Caenorhabditis elegans Dynamin-1-like protein drp-1 (drp-1) [Q8WQC9]

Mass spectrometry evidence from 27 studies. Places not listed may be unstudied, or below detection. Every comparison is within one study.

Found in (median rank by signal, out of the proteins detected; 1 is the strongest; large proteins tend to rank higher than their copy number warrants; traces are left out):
  embryo	rank 420 of 1900 (1 study)
  gonad	rank 540 of 2500 (1 study)
  young adult	rank 870 of 5200 (2 studies, 520 to 1200)
  whole animal	rank 860 of 4700 (4 studies, 710 to 1300)
  whole body	rank 1000 of 5100 (7 studies, 650 to 2500)
  dauer larva	rank 820 of 3100 (1 study)
  larva	rank 1000 of 3300 (1 study)
  gravid adult	rank 1000 of 3400 (1 study)
  whole organism	rank 1200 of 4100 (6 studies, 1100 to 1400)
  L4 larva	rank 1700 of 6000 (1 study)
  adult worm	rank 1100 of 2100 (1 study)

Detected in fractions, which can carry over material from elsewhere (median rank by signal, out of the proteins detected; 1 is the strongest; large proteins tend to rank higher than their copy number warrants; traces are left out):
  whole animal, insoluble fraction	rank 800 of 3900 (1 study)
  whole-animal lysate, insoluble fraction	rank 670 of 2700 (1 study)
  L4 larva, mitochondria	rank 1700 of 5900 (1 study)

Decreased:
  added Sip1 vs no added chaperone, in soluble fraction of lysate from non-synchronized hsp-17 deletion Caenorhabditis elegans heated at 37 °C: 2.6-fold (n=4)

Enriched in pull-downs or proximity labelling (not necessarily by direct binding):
  GCN-1 pull-down vs N2 control, in GFP-Trap pull-downs from Caenorhabditis elegans: quantified only in GCN-1 IP (n=3)
  TurboID::PRG-1 pull-down vs TurboID::PIE-1 3'UTR control, in TurboID proximity-labelling pull-downs from adult Caenorhabditis elegans: 2.7-fold (n=3)

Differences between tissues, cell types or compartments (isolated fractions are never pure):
  gonad vs intestine, in Caenorhabditis elegans: 3-fold higher (n=3)